## SAFE1 Rubisco methyltransferase family protein in Arabidopsis thaliana [Q8VZB5]

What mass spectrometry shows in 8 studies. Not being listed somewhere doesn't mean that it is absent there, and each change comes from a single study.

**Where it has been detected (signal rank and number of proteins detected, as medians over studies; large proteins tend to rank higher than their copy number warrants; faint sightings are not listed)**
  leaf | no. 680 of 1800 (4 studies, 600 to 1100)
  mature pollen | no. 1700 of 3700 (1 study)
  seed | no. 4700 of 7800 (1 study)

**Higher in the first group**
  imbibed (48 h) vs after-ripened seeds, monosomal fraction — seeds of Arabidopsis thaliana accession Col-0 — 2.9-fold (n=3)

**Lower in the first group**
  Cvi-0 vs Col-0, imbibed seeds, monosomal fraction — seeds of Arabidopsis thaliana accession Cvi-0 vs seeds of Arabidopsis thaliana accession Col-0 — 2-fold (n=3)
  lincomycin vs untreated, in Col-0 — 6-day-old Arabidopsis thaliana Col-0 seedlings — 4.2-fold (n=3)
  lincomycin vs untreated, in gun1-102 mutant — 6-day-old Arabidopsis thaliana gun1-102 mutant seedlings — 4.3-fold (n=3)